MGAL_10B050354 – Ras-related protein Rab-7A, Mytilus galloprovincialis

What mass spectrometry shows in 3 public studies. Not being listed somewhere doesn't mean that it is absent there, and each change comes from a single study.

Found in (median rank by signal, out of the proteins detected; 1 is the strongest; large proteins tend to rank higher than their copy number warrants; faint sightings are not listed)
  oocytes: no. 230 of 2700 (1 study)
  hemocytes: no. 200 of 1100 (1 study)
  gill: no. 520 of 3600 (1 study)